# LOC100805567 (UBC core domain-containing protein), Glycine max

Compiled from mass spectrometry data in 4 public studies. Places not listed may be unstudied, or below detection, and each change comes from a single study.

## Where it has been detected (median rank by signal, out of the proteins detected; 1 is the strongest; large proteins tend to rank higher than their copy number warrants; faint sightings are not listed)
• leaf  no. 1700 of 7200 (1 study)
• seed  no. 1200 of 3500 (1 study)
• alternative protein food  no. 2400 of 4300 (1 study)
• root  no. 2800 of 5500 (1 study)